Proteome of Phaeodactylum tricornutum co-cultured with Marinobacter strain 3-2 (rows 1–287 of 4316)

The diatom Phaeodactylum tricornutum was grown long-term with a single bacterium, Marinobacter strain 3-2, which was isolated from algal ponds and can attach to algal cells. Cultures in defined artificial seawater were harvested in exponential growth by centrifugation, and the combined algal and bacterial pellet was analysed by shotgun proteomics. Marinobacter reaches only modest cell numbers in these cultures, so most of the protein mass is algal.

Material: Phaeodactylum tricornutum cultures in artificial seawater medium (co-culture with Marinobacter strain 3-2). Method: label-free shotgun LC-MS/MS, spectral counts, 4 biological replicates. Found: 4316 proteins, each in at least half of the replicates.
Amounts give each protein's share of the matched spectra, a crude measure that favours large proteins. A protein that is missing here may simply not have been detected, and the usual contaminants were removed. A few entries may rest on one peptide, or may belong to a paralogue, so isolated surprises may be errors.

- Predicted protein {ECO:0000313 (Phatr3_J49287.p1) [0.8%]
- Acetyl-coa carboxylase {ECO:0000313 (ACC1) [0.77%]
- Predicted protein {ECO:0000313 (CA) [0.72%]
- Predicted protein {ECO:0000313 (Phatr3_J49151.p1) [0.69%]
- Elongation factor Tu, chloroplastic (tufA) [0.54%]
- ATP synthase subunit beta {ECO:0000256 (ATPB) [0.5%]
- GLNA, glutamine synthase {ECO:0000313 (GLNA) [0.49%]
- ATP synthase subunit beta, chloroplastic (atpB) [0.48%]
- Fucoxanthin-chlorophyll a-c binding protein C, chloroplastic (LHCF4) [0.45%]
- Glyceraldehyde-3-phosphate dehydrogenase {ECO:0000256 (GAPC1) [0.42%]
- Ribulose bisphosphate carboxylase large chain (rbcL) [0.4%]
- Phatr3_J55209.p1 [0.39%]
- Transketolase {ECO:0000313 (TKL) [0.37%]
- Protein heat shock protein Hsp70 {ECO:0000313 (HSP70A) [0.36%]
- ATP synthase subunit alpha {ECO:0000256 (ATP1) [0.36%]
- Predicted protein {ECO:0000313 (Phatr3_EG02323.p1) [0.33%]
- Phatr3_EG01907.p1 [0.32%]
- Phosphoglycerate kinase {ECO:0000256 (PGK1) [0.32%]
- ER luminal binding protein {ECO:0000313 (BIP) [0.32%]
- CPS III, carbamoyl-phosphate synthase mitochindrial {ECO:0000313 (Phatr3_J24195.p1) [0.31%]
- Predicted protein {ECO:0000313 (Phatr3_J55230.p1) [0.3%]
- Iron starvation induced protein {ECO:0000313 (ISIP2A) [0.3%]
- Clathrin heavy chain {ECO:0000256 (CHC) [0.29%]
- Predicted protein {ECO:0000313 (Phatr3_J45466.p1) [0.28%]
- Chaperone protein dnaK (dnaK) [0.27%]
- Protein fucoxanthin chlorophyll a/c protein {ECO:0000313 (LHCX1) [0.27%]
- Predicted protein {ECO:0000313 (Phatr3_J47395.p1) [0.26%]
- Heat shock protein Hsp90 {ECO:0000313 (HSP90) [0.25%]
- Predicted protein {ECO:0000313 (HSP70_1) [0.25%]
- Predicted protein {ECO:0000313 (HCDC48) [0.25%]
- ATP synthase subunit alpha, chloroplastic (atpA) [0.24%]
- Elongation factor 1-alpha {ECO:0000256 (EF-1) [0.24%]
- Ferredoxin-dependent glutamate synthase, fusion of large and small subunits {ECO:0000313 (GLTX) [0.23%]
- Predicted protein {ECO:0000313 (PPDK) [0.23%]
- Mitochondria-targeted chaperonin {ECO:0000313 (CPN60_1) [0.23%]
- Oxygen-evolving enhancer protein 1 {ECO:0000313 (PSBO) [0.22%]
- Glyceraldehyde-3-phosphate dehydrogenase {ECO:0000256 (GAPC2A) [0.22%]
- ATP-dependent clp protease ATP-binding subunit (chloroplast) (YP_874483.1) [0.22%]
- Predicted protein {ECO:0000313 (Phatr3_J35766.p1) [0.22%]
- Heat shock protein Hsp70 {ECO:0000313 (HSP70F) [0.21%]
- Glycine decarboxylase p-protein {ECO:0000313 (GDCP) [0.21%]
- Predicted protein {ECO:0000313 (Phatr3_J50215.p1) [0.21%]
- ribulose-1,5-bisphosphate carboxylase/oxygenase small subunit (chloroplast) (YP_874417.1) [0.21%]
- Predicted protein {ECO:0000313 (Phatr3_J27923.p1) [0.21%]
- Predicted protein {ECO:0000313 (Phatr3_J36347.p1) [0.2%]
- Predicted protein {ECO:0000313 (Phatr3_J54686.p1) [0.2%]
- Predicted protein {ECO:0000313 (Phatr3_J232.p1) [0.2%]
- Predicted protein {ECO:0000313 (Phatr3_J17504.p1) [0.19%]
- photosystem II chlorophyll A core antenna apoprotein (chloroplast) (YP_874387.1) [0.19%]
- Predicted protein {ECO:0000313 (Phatr3_J16786.p1) [0.18%]
- Phatr3_J23497.p1 [0.18%]
- Predicted protein {ECO:0000313 (Phatr3_J31683.p1) [0.18%]
- Predicted protein {ECO:0000313 (Phatr3_EG02399.p1) [0.18%]
- Predicted protein {ECO:0000313 (Phatr3_J44488.p1) [0.17%]
- Long chain acyl-coa synthetase {ECO:0000313 (ACS4) [0.17%]
- Elongation factor G, mitochondrial {ECO:0000256 (Phatr3_J11189.p1) [0.17%]
- Predicted protein {ECO:0000313 (Phatr3_J8670.p1) [0.17%]
- Predicted protein {ECO:0000313 (Phatr3_J46710.p1) [0.17%]
- Predicted protein {ECO:0000313 (Phatr3_J24978.p1) [0.17%]
- Adenosylhomocysteinase {ECO:0000256 (Phatr3_J18319.p1) [0.17%]
- Elongation factor Tu {ECO:0000256 (TUFA) [0.16%]
- Predicted protein {ECO:0000313 (PTPEPC2) [0.16%]
- Triosephosphate isomerase/glyceraldehyde-3-phosphate dehydrogenase {ECO:0000313 (TPI/GAPC3) [0.16%]
- Predicted protein {ECO:0000313 (Phatr3_J21122.p1) [0.16%]
- Predicted protein {ECO:0000313 (Phatr3_J20787.p1) [0.16%]
- Predicted protein {ECO:0000313 (Phatr3_J42494.p1) [0.16%]
- Superoxide dismutase {ECO:0000256 (SOD1) [0.16%]
- Protein fucoxanthin chlorophyll a/c protein {ECO:0000313 (LHCF10) [0.15%]
- Predicted protein {ECO:0000313 (Phatr3_J49286.p1) [0.15%]
- UDP-Glucose-Pyrophosphorylase/Phosphoglucomutase {ECO:0000313 (UGP/PGM) [0.15%]
- cell division protein FtsH-like protein (chloroplast) (YP_874427.1) [0.15%]
- Predicted protein {ECO:0000313 (Phatr3_J24739.p1) [0.15%]
- Predicted protein {ECO:0000313 (Phatr3_J45239.p1) [0.15%]
- L-ascorbate peroxidase {ECO:0000313 (Phatr3_EG02288.p1) [0.15%]
- Predicted protein {ECO:0000313 (PTSLC4-4) [0.14%]
- Predicted protein {ECO:0000313 (CPS-II) [0.14%]
- Predicted protein {ECO:0000313 (Phatr3_J29309.p1) [0.14%]
- Actin/actin like protein {ECO:0000313 (ACT2) [0.14%]
- Predicted protein {ECO:0000313 (Phatr3_EG02057.p1) [0.14%]
- Predicted protein {ECO:0000313 (Phatr3_J8950.p1) [0.14%]
- Predicted protein {ECO:0000313 (Phatr3_J54534.p1) [0.14%]
- Predicted protein {ECO:0000313 (Phatr3_J26635.p1) [0.14%]
- Predicted protein {ECO:0000313 (Phatr3_J14472.p1) [0.14%]
- Calreticulin {ECO:0000313 (Phatr3_J41172.p1) [0.14%]
- Nuclear-encoded-like protein of chloroplast gro {ECO:0000313 (CPN60_2) [0.13%]
- Predicted protein {ECO:0000313 (Phatr3_J25856.p1) [0.13%]
- Predicted protein {ECO:0000313 (Phatr3_J1884.p1) [0.13%]
- Chaperonin GroEL, chloroplastic (groEL) [0.13%]
- Putative phosphoenolpyruvate carboxylase {ECO:0000313 (PTPEPC1) [0.13%]
- 14-3-3-like protein {ECO:0000313 (Phatr3_J5651.p1) [0.13%]
- Phatr3_EG00144.p1 [0.13%]
- S-adenosylmethionine synthase {ECO:0000256 (Phatr3_draftJ913.p1) [0.13%]
- Fructose-1,6-bisphosphate aldolase {ECO:0000313 (FBAC2) [0.13%]
- Transketolase {ECO:0000313 (Phatr3_J29260.p1) [0.13%]
- Predicted protein {ECO:0000313 (Phatr3_J42612.p1) [0.13%]
- Predicted protein {ECO:0000313 (Phatr3_J26290.p1) [0.13%]
- Precursor of carboxylase pyruvate carboxylase {ECO:0000313 (PYC2) [0.13%]
- Rubisco expression protein (chloroplast) (YP_874365.1) [0.13%]
- Phatr3_J14898.p1 [0.13%]
- Predicted protein {ECO:0000313 (Phatr3_J16243.p1) [0.13%]
- Predicted protein {ECO:0000313 (Phatr3_J9538.p1) [0.13%]
- Predicted protein {ECO:0000313 (Phatr3_J24772.p1) [0.13%]
- Ferredoxin--NADP reductase {ECO:0000256 (Phatr3_J23717.p1) [0.13%]
- Predicted protein {ECO:0000313 (Phatr3_J22873.p1) [0.12%]
- Phosphoglycerate kinase {ECO:0000256 (Phatr3_J14792.p1) [0.12%]
- Predicted protein {ECO:0000313 (Phatr3_J19661.p1) [0.12%]
- ATP synthase gamma chain, chloroplastic (ATPC) [0.12%]
- Coatomer subunit alpha {ECO:0000256 (Phatr3_J21929.p1) [0.12%]
- Cytochrome f (petA) [0.12%]
- Cysteine synthase {ECO:0000256 (CYSK) [0.12%]
- Oxygen-evolving enhancer protein 3 {ECO:0000313 (OEE3) [0.12%]
- Myo-inositol 2-dehydrogenase putative {ECO:0000313 (Phatr3_J3639.p1) [0.12%]
- Protein fucoxanthin chlorophyll a/c protein {ECO:0000313 (LHCF6) [0.12%]
- Protoporphyrin IX magnesium chelatase, subunit H {ECO:0000313 (CHLH) [0.12%]
- Predicted protein {ECO:0000313 (Phatr3_J50236.p1) [0.12%]
- Predicted protein {ECO:0000313 (Phatr3_J50440.p1) [0.12%]
- Phatr3_J55086.p1 [0.12%]
- Histone H2B {ECO:0000256 (H2B-1B) [0.12%]
- Homeobox protein {ECO:0000313 (Phatr3_J20547.p1) [0.12%]
- Lipoprotein, type 6 {ECO:0000313 (Phatr3_J54971.p1) [0.12%]
- 1-hydroxy-2-methyl-2-(E)-butenyl-4-diphosphate synthase {ECO:0000313 (HDS) [0.12%]
- Predicted protein {ECO:0000313 (Phatr3_J30514.p1) [0.12%]
- Fucoxanthin-chlorophyll a-c binding protein F, chloroplastic (LHCF11) [0.11%]
- Phatr3_J23959.p1 [0.11%]
- Protein fucoxanthin chlorophyll a/c protein {ECO:0000313 (LHCF9) [0.11%]
- Predicted protein {ECO:0000313 (Phatr3_J22909.p1) [0.11%]
- Phatr3_J23399.p1 [0.11%]
- Fructose-bisphosphate aldolase {ECO:0000313 (FBAC1) [0.11%]
- Serine hydroxymethyltransferase {ECO:0000256 (SHMT) [0.11%]
- magnesium-chelatase subunit I (chloroplast) (YP_874390.1) [0.11%]
- Photosystem I P700 chlorophyll a apoprotein A1 (psaA) [0.11%]
- Predicted protein {ECO:0000313 (Phatr3_J47412.p1) [0.11%]
- Predicted protein {ECO:0000313 (Phatr3_J42566.p1) [0.11%]
- Predicted protein {ECO:0000313 (Phatr3_J32401.p1) [0.11%]
- Dihydrolipoyl dehydrogenase {ECO:0000256 (DLDH) [0.11%]
- Predicted protein {ECO:0000313 (Phatr3_J45017.p1) [0.11%]
- Cytosolic class II aldolase {ECO:0000313 (FBA3) [0.11%]
- 3-isopropylmalate dehydrogenase {ECO:0000256 (IPMDH) [0.11%]
- Predicted protein {ECO:0000313 (Phatr3_J19030.p1) [0.11%]
- Phosphoglycerate kinase {ECO:0000256 (PGK) [0.11%]
- Predicted protein {ECO:0000313 (Phatr3_J3296.p1) [0.1%]
- Predicted protein {ECO:0000313 (Phatr3_J9323.p1) [0.1%]
- Predicted protein {ECO:0000313 (Phatr3_J46336.p1) [0.1%]
- Predicted protein {ECO:0000313 (Phatr3_J48680.p1) [0.1%]
- Alanine--tRNA ligase {ECO:0000256 (Phatr3_J47999.p1) [0.1%]
- Predicted protein {ECO:0000313 (PTCA2) [0.1%]
- Translocator of the inner chloroplast envelope membrane 110k {ECO:0000313 (TIC110) [0.1%]
- Predicted protein {ECO:0000313 (Phatr3_J13361.p1) [0.1%]
- Predicted protein {ECO:0000313 (Phatr3_J12902.p1) [0.1%]
- Long chain acyl-coa synthetase {ECO:0000313 (ACS1) [0.1%]
- Photosystem I reaction center subunit IV (psaE) [0.1%]
- Phatr3_J50971.p1 [0.1%]
- Predicted protein {ECO:0000313 (CMK) [0.1%]
- Predicted protein {ECO:0000313 (Phatr3_J19761.p1) [0.1%]
- Phosphoribulokinase {ECO:0000256 (PRK) [0.1%]
- Predicted protein {ECO:0000313 (Phatr3_J30967.p1) [0.099%]
- Predicted protein {ECO:0000313 (UREC) [0.099%]
- Predicted protein {ECO:0000313 (Phatr3_EG02405.p1) [0.098%]
- Predicted protein {ECO:0000313 (Phatr3_J18793.p1) [0.098%]
- Predicted protein {ECO:0000313 (Phatr3_J18893.p1) [0.098%]
- Large ribosomal subunit protein bL12c (rpl12) [0.098%]
- Protein heat shock protein {ECO:0000313 (HSP70G) [0.098%]
- Predicted protein {ECO:0000313 (Phatr3_J47403.p1) [0.097%]
- Predicted protein {ECO:0000313 (Phatr3_J42442.p1) [0.096%]
- Predicted protein {ECO:0000313 (Phatr3_J46721.p1) [0.096%]
- Short-chain alcohol dehydrogenase with NAD or NADP as acceptor {ECO:0000313 (Phatr3_J33463.p1) [0.096%]
- 60S ribosomal protein L6 {ECO:0000256 (Phatr3_J34146.p1) [0.096%]
- Succinate dehydrogenase flavoprotein {ECO:0000313 (SDH1) [0.096%]
- Annexin {ECO:0000313 (Phatr3_J44109.p1) [0.095%]
- Predicted protein {ECO:0000313 (MDH) [0.095%]
- Enoyl-acp reductase {ECO:0000313 (FABI) [0.095%]
- Aminomethyltransferase {ECO:0000256 (GDCT) [0.094%]
- Photosystem I P700 chlorophyll a apoprotein A2 (psaB) [0.094%]
- Predicted protein {ECO:0000313 (Phatr3_J27821.p1) [0.093%]
- Glucose-6-phosphate isomerase {ECO:0000256 (GPI_1) [0.093%]
- Phatr3_J10319.p1 [0.092%]
- Citrate synthase {ECO:0000256 (Phatr3_J30145.p1) [0.092%]
- Predicted protein {ECO:0000313 (Phatr3_J42543.p1) [0.092%]
- Predicted protein {ECO:0000313 (Phatr3_J43233.p1) [0.092%]
- Elongation factor Ts, chloroplastic (tsf) [0.092%]
- Predicted protein {ECO:0000313 (Phatr3_J10847.p1) [0.092%]
- Predicted protein {ECO:0000313 (Phatr3_J11014.p1) [0.091%]
- Predicted protein {ECO:0000313 (Phatr3_J32803.p1) [0.09%]
- Synthase of glutamate synthase {ECO:0000313 (GLTD) [0.09%]
- Glycolate oxidase {ECO:0000313 (Phatr3_J50804.p1) [0.09%]
- Acetylornithine aminotransferase {ECO:0000313 (Phatr3_J50577.p1) [0.09%]
- Glyceraldehyde-3-phosphate dehydrogenase {ECO:0000256 (GAPC4) [0.09%]
- Predicted protein {ECO:0000313 (Phatr3_J38015.p1) [0.089%]
- Phatr3_draftJ1192.p1 [0.089%, seen in 3 of 4]
- Phatr3_EG01492.p1 [0.089%]
- Predicted protein {ECO:0000313 (Phatr3_J23281.p1) [0.089%]
- Phosphoenolpyruvate carboxykinase {ECO:0000313 (PTPEPCK) [0.088%]
- Plastidic enolase {ECO:0000313 (Phatr3_J41515.p1) [0.088%]
- Fucoxanthin chlorophyll a/c protein, lhcf type {ECO:0000313 (LHCF14) [0.088%]
- Predicted protein {ECO:0000313 (Phatr3_J44725.p1) [0.088%]
- Predicted protein {ECO:0000313 (Phatr3_J23429.p1) [0.088%]
- Predicted protein {ECO:0000313 (Phatr3_EG02222.p1) [0.088%]
- Predicted protein {ECO:0000313 (Phatr3_J44902.p1) [0.087%]
- Predicted protein {ECO:0000313 (Phatr3_J16798.p1) [0.087%]
- Predicted protein {ECO:0000313 (Phatr3_J46709.p1) [0.087%]
- Phatr3_J18202.p1 [0.087%]
- Precursor of desulfurase cysteine desulfurase IscS {ECO:0000313 (ISCS) [0.087%]
- Precursor of dehydrogenase pyruvate dehydrogenase E1, alpha and beta subunits {ECO:0000313 (PDH1) [0.087%]
- Predicted protein {ECO:0000313 (Phatr3_J45408.p1) [0.087%]
- 40S ribosomal protein S4 {ECO:0000256 (Phatr3_J17324.p1) [0.086%]
- Predicted protein {ECO:0000313 (Phatr3_J9462.p1) [0.085%]
- O-acetylhomoserine {ECO:0000313 (Phatr3_J50964.p1) [0.085%]
- Predicted protein {ECO:0000313 (Phatr3_J43841.p1) [0.085%]
- Asparagine synthetase {ECO:0000256 (Phatr3_J18337.p1) [0.085%]
- Predicted protein {ECO:0000313 (Phatr3_J44603.p1) [0.084%]
- Predicted protein {ECO:0000313 (PGAM_6) [0.084%]
- Predicted protein {ECO:0000313 (Phatr3_J28359.p1) [0.084%]
- Predicted protein {ECO:0000313 (Phatr3_J21548.p1) [0.084%]
- Translation initiation factor IF-2 {ECO:0000256 (Phatr3_J10835.p1) [0.084%]
- Predicted protein {ECO:0000313 (Phatr3_J43939.p1) [0.084%]
- Det3-like protein {ECO:0000313 (Phatr3_J10862.p1) [0.083%]
- Predicted protein {ECO:0000313 (Phatr3_J46548.p1) [0.083%]
- Predicted protein {ECO:0000313 (Phatr3_J50886.p1) [0.083%]
- Predicted protein {ECO:0000313 (Phatr3_J23079.p1) [0.083%]
- Predicted protein {ECO:0000313 (Phatr3_J19314.p1) [0.082%]
- photosystem II chlorophyll A core antenna apoprotein CP43 (chloroplast) (YP_874376.2) [0.082%]
- Phosphoserine transaminase {ECO:0000313 (PSAT) [0.081%]
- Predicted protein {ECO:0000313 (Phatr3_J35240.p1) [0.081%]
- Protein fucoxanthin chlorophyll a/c protein {ECO:0000313 (LHCF16) [0.081%]
- Phatr3_EG00491.p1 [0.081%]
- Hydroxymethylbilane synthase {ECO:0000313 (HEMC) [0.081%]
- Predicted protein {ECO:0000313 (Phatr3_J4937.p1) [0.081%]
- Predicted protein {ECO:0000313 (COPBETA2) [0.081%]
- Predicted protein {ECO:0000313 (Phatr3_J49053.p1) [0.081%]
- 2-oxoglutarate dehydrogenase E1 component {ECO:0000313 (OGD1) [0.081%]
- Predicted protein {ECO:0000313 (Phatr3_J43609.p1) [0.08%]
- Predicted protein {ECO:0000313 (Phatr3_J14529.p1) [0.08%]
- Predicted protein {ECO:0000313 (Phatr3_J25743.p1) [0.08%]
- Serine hydroxymethyltransferase {ECO:0000256 (SHMT2) [0.079%]
- 2-isopropylmalate synthase {ECO:0000313 (Phatr3_J44618.p1) [0.079%]
- Predicted protein {ECO:0000313 (Phatr3_J12732.p1) [0.079%]
- Predicted protein {ECO:0000313 (Phatr3_J48909.p1) [0.079%]
- Protein fucoxanthin chlorophyll a/c protein {ECO:0000313 (LHCR4) [0.079%]
- Predicted protein {ECO:0000313 (Phatr3_J28694.p1) [0.079%]
- Ribulose-phosphate 3-epimerase {ECO:0000256 (RPE) [0.079%]
- Predicted protein {ECO:0000313 (Phatr3_J13895.p1) [0.079%]
- Protein fucoxanthin chlorophyll a/c protein {ECO:0000313 (LHCF15) [0.079%]
- Mucin-associated surface protein {ECO:0000313 (MASP1) [0.079%]
- Predicted protein {ECO:0000313 (HSP70_2) [0.079%]
- Predicted protein {ECO:0000313 (Phatr3_J50049.p1) [0.078%]
- Fucoxanthin chlorophyll a/c protein, deviant {ECO:0000313 (Phatr3_EG00416.p1) [0.078%]
- Phytoene dehydrogenase {ECO:0000313 (PDS1) [0.078%]
- 6-phosphogluconate dehydrogenase, decarboxylating {ECO:0000256 (6PGDH) [0.078%]
- Predicted protein {ECO:0000313 (Phatr3_J41686.p1) [0.077%]
- Precursor of carboxylase pyruvate carboxylase {ECO:0000313 (PYC1) [0.077%]
- Predicted protein {ECO:0000313 (SCDC48) [0.077%]
- Predicted protein {ECO:0000313 (Phatr3_J31919.p1) [0.077%]
- Predicted protein {ECO:0000313 (Phatr3_draftJ1626.p1) [0.077%]
- Protein fucoxanthin chl a/c protein {ECO:0000313 (LHCR11) [0.077%]
- Predicted protein {ECO:0000313 (Phatr3_J30660.p1) [0.077%]
- Predicted protein {ECO:0000313 (Phatr3_draftJ1648.p1) [0.077%]
- Delta-aminolevulinic acid dehydratase {ECO:0000256 (Phatr3_J41746.p1) [0.077%]
- Predicted protein {ECO:0000313 (Phatr3_J19805.p1) [0.076%]
- Predicted protein {ECO:0000313 (Phatr3_J42434.p1) [0.076%]
- Cytosolic aldolase {ECO:0000313 (FBA4) [0.076%]
- Photosystem II 12 kDa extrinsic protein, chloroplastic (PSBU) [0.075%]
- Carboxy-lyase {ECO:0000313 (Phatr3_J37341.p1) [0.075%]
- Protein fucoxanthin chlorophyll a/c protein {ECO:0000313 (LHCX3) [0.075%]
- Pyruvate kinase {ECO:0000256 (PK3) [0.075%]
- Protein fucoxanthin chlorophyll a/c protein {ECO:0000313 (LHCR1) [0.075%]
- Predicted protein {ECO:0000313 (Phatr3_J46281.p1) [0.075%]
- Isocitrate dehydrogenase {ECO:0000313 (Phatr3_J14762.p1) [0.075%]
- Predicted protein {ECO:0000313 (Phatr3_J47811.p1) [0.075%]
- Beta chain succinyl-coa synthetase synthetase {ECO:0000313 (Phatr3_J26921.p1) [0.074%]
- Predicted protein {ECO:0000313 (Phatr3_J42051.p1) [0.074%]
- Predicted protein {ECO:0000313 (Phatr3_EG02265.p1) [0.074%]
- Eukaryotic translation initiation factor 3 subunit B {ECO:0000256 (Phatr3_J26975.p1) [0.074%]
- UDP-sulfoquinovose synthase, plastid {ECO:0000313 (SQD1) [0.073%]
- Predicted protein {ECO:0000313 (Phatr3_J8269.p1) [0.073%]
- Predicted protein {ECO:0000313 (Phatr3_J37658.p1) [0.073%]
- Phatr3_EG01164.p1 [0.073%]
- Predicted protein {ECO:0000313 (ARF1) [0.073%]
- Predicted protein {ECO:0000313 (Phatr3_J49618.p1) [0.072%]
- Predicted protein {ECO:0000313 (Phatr3_J48094.p1) [0.072%]
- Predicted protein {ECO:0000313 (Phatr3_J41702.p1) [0.072%]
- Predicted protein {ECO:0000313 (Phatr3_J15211.p1) [0.072%]
- Predicted protein {ECO:0000313 (Phatr3_J26176.p1) [0.072%]
- Phatr3_J522.p1 [0.072%]
- Predicted protein {ECO:0000313 (Phatr3_J48411.p1) [0.072%]
- photosystem I protein F (chloroplast) (YP_874361.1) [0.071%]
- Phatr3_J10209.p1 [0.071%]
- Uroporphyrinogen decarboxylase {ECO:0000256 (HEME_2) [0.071%]

The most abundant proteins are diatom proteins involved in photosynthesis, carbon fixation and nitrogen assimilation. Bacterial proteins do not rank among the most abundant, consistent with the bacterium being a small fraction of the biomass.